== Pdia6 – Protein disulfide-isomerase A6, Rattus norvegicus [Q63081] ==

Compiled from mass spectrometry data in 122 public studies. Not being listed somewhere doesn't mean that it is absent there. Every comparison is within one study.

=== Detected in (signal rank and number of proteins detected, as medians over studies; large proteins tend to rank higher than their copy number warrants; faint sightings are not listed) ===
prostate [rank 12 of 3900 (1 study)]
bone marrow mesenchymal stromal cells [rank 67 of 7300 (1 study)]
INS-1E cells [rank 74 of 6300 (2 studies, 50 to 98)]
cardiac fibroblasts [rank 56 of 2800 (1 study)]
periodontal ligament [rank 15 of 190 (1 study)]
spermatocytes [rank 73 of 4300 (1 study)]
spermatids [rank 76 of 4200 (1 study)]
R28 cells [rank 78 of 4200 (1 study)]
RCS cells [rank 70 of 3400 (1 study)]
astrocytes [rank 57 of 2200 (2 studies, 52 to 62)]
heart primordium [rank 120 of 7200 (1 study)]
Sertoli cells [rank 98 of 4400 (1 study)]
primitive heart tube [rank 130 of 7100 (1 study)]
NR8383 macrophages [rank 70 of 1300 (1 study)]
cortical neurons [rank 110 of 3300 (2 studies, 65 to 160)]
atrial cardiomyocytes [rank 140 of 4400 (1 study)]
cardiomyocytes [rank 130 of 3500 (4 studies, 100 to 280)]
C6 cells [rank 73 of 1100 (2 studies, 63 to 83)]
ovary [rank 130 of 2400 (1 study)]
cultured neuronal cells [rank 220 of 6300 (1 study)]
NR8383 cells [rank 170 of 3700 (2 studies, 79 to 260)]
oligodendrocyte precursor cells [rank 180 of 3400 (1 study)]
submandibular gland [rank 220 of 4700 (1 study)]
right atrium [rank 280 of 5700 (1 study)]
liver [rank 210 of 3000 (14 studies, middle half 180 to 240)]
lung [rank 270 of 5100 (3 studies, 180 to 400)]
primary hepatocytes [rank 180 of 2200 (1 study)]
left atrium [rank 300 of 5600 (1 study)]
thymus [rank 270 of 3800 (1 study)]
testis [rank 250 of 3000 (4 studies, 170 to 330)]
glomerulus [rank 360 of 6200 (1 study)]
cardiomyocyte-neuron co-culture [rank 230 of 2500 (1 study)]
kidney tubules [rank 420 of 5900 (1 study)]
trigeminal ganglion [rank 380 of 4800 (1 study)]
INS-1 832/13 cells [rank 320 of 3200 (1 study)]
neurointermediate lobe of pituitary [rank 490 of 7400 (2 studies, 420 to 570)]
heart ventricle [rank 270 of 2100 (1 study)]
INS-1 cells [rank 420 of 5000 (1 study)]
biotube graft [rank 240 of 1600 (1 study)]
cerebellum molecular layer [rank 440 of 5100 (1 study)]
cerebellar white matter [rank 470 of 4900 (1 study)]
skin [rank 190 of 780 (1 study)]
left ventricle [rank 520 of 5400 (1 study)]
spleen [rank 380 of 2600 (1 study)]
colon [rank 320 of 1800 (1 study)]
cochlea [rank 340 of 2000 (1 study)]
liver microtissues [rank 240 of 880 (1 study)]
right ventricle [rank 470 of 3200 (2 studies, 440 to 490)]
bronchoalveolar lavage fluid [rank 190 of 470 (1 study)]
spinal cord [rank 670 of 5500 (4 studies, 420 to 2700)]
visual cortex [rank 400 of 1900 (1 study)]
medial amygdala [rank 700 of 4500 (1 study)]
kidney [rank 660 of 4000 (6 studies, 540 to 790)]
heart left ventricle [rank 600 of 3300 (5 studies, 490 to 760)]
frontal cortex [rank 810 of 5800 (2 studies, 680 to 940)]
blood [rank 410 of 1400 (1 study)]
PC12 cells [rank 690 of 3600 (3 studies, 410 to 1100)]
skeletal muscle [rank 640 of 2600 (2 studies, 530 to 740)]
hippocampus [rank 820 of 4200 (10 studies, middle half 690 to 960)]
lateral septum [rank 780 of 3800 (1 study)]
brain [rank 730 of 3200 (9 studies, middle half 500 to 960)]
heart [rank 650 of 2100 (14 studies, middle half 510 to 910)]
retina [rank 380 of 690 (1 study)]
neocortex [rank 860 of 3300 (1 study)]
spinal dorsal horn [rank 700 of 1700 (1 study)]
muscle [rank 660 of 1400 (1 study)]
nucleus accumbens [rank 1400 of 5900 (2 studies, 1000 to 1800)]
cerebral cortex [rank 1300 of 3900 (1 study)]
plantaris muscle [rank 680 of 1100 (1 study)]
cerebrospinal fluid [rank 680 of 990 (1 study)]
medial prefrontal cortex [rank 1500 of 4500 (1 study)]
urine [rank 1100 of 1900 (1 study)]

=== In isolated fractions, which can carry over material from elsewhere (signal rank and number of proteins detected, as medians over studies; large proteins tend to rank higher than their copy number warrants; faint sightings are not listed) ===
INS-1E cells, membranes [rank 18 of 9300 (1 study)]
cardiomyocytes, membranes and myofilaments [rank 54 of 1500 (1 study)]
liver, microsomes [rank 130 of 5400 (1 study)]
INS-1E cells, nucleus [rank 190 of 9300 (1 study)]
right ventricle, mitochondria [rank 230 of 2500 (1 study)]
L6 myoblasts, membranes [rank 370 of 6200 (1 study)]
NR8383 cells, culture medium [rank 160 of 780 (1 study)]
hippocampus, synaptosomes [rank 280 of 2100 (1 study)]
hippocampus, synaptoneurosomes [rank 390 of 3800 (1 study)]
neonatal ventricular myocytes, culture medium [rank 160 of 620 (1 study)]
cultured neurons, membranes [rank 310 of 2300 (1 study)]
frontal cortex, synaptosomes [rank 550 of 6700 (1 study)]
prefrontal cortex, synaptosomes [rank 300 of 1800 (1 study)]
PC12 cells, culture medium [rank 350 of 1900 (1 study)]
INS-1E cells, cytoplasm [rank 1200 of 6800 (1 study)]
cultured neuronal cells, culture medium [rank 810 of 2900 (1 study)]

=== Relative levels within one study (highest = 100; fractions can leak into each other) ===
liver 100, testis 39, lung 31, spleen 30, down to brain 12
testis 100, lung 74, kidney 49, skeletal muscle 40
liver 100, testis 61, kidney 29, brain 23
fractions of INS-1E cells: membranes 100, whole 64, nucleus 43, cytoplasm 3

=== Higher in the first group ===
angiotumoroid (tumor cells plus microvascular fragments) vs tumor cell spheroid — angiotumoroids of primary rat breast tumor cells co-cultured with adipose-derived microvascular fragments in low-attachment culture vs spheroids of primary rat breast tumor cells grown in low-attachment culture — 1.8× (n=4)
angiotumoroid (tumor cells plus microvascular fragments) vs microvascular fragment spheroid — angiotumoroids of primary rat breast tumor cells co-cultured with adipose-derived microvascular fragments in low-attachment culture vs spheroids of rat adipose-derived microvascular fragments grown in low-attachment culture — 1.5× (n=4)
MCAO with 7 days reperfusion vs sham — right cerebral cortex of adult rats — 1.9× (n=4)
TNBS-induced ulcerative colitis vs untreated control — colon tissue of rats — 1.8× (n=3)
bile acid diet (1% w/w, 10 days) vs control diet — colonic epithelial cells isolated from male Wistar Munich rats — 1.4× (n=5)
myocardial infarction vs sham operation, 15 days after operation — heart tissue of rats — 2× (n=3)
15 days vs day of myocardial infarction, untreated — heart tissue of rats — 1.6× (n=3)

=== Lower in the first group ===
thapsigargin 200 nM (16 h) vs untreated — rat INS-1E insulinoma cells — 4.2× (n=2)
thapsigargin 200 nM (24 h) vs untreated — rat INS-1E insulinoma cells — 4.7× (n=2)

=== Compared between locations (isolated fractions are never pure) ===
brain vs liver — Rattus norvegicus — 4.4× lower (n=3)
cytoplasm vs total lysate — Rattus norvegicus INS-1E cells — 23× lower (n=3)
nucleus vs total lysate — Rattus norvegicus INS-1E cells — 1.5× lower (n=3)
kidney vs liver — Rattus norvegicus — 3.6× lower (n=3)
left atrium vs left ventricle — heart tissue of rats — 1.7× higher (n=3)
liver vs brain — Rattus norvegicus — 8× higher (n=8, technical repeats)
skeletal muscle vs liver, both fresh frozen — Rattus norvegicus — 7.7× lower (n=4)
right atrium vs right ventricle — heart tissue of rats — 1.5× higher (n=3)
testis vs liver, both fresh frozen — Rattus norvegicus — 1.6× lower (n=4)
testis vs kidney — Rattus norvegicus — 2.1× higher (n=4)
testis vs liver — Rattus norvegicus — 1.5× lower (n=3)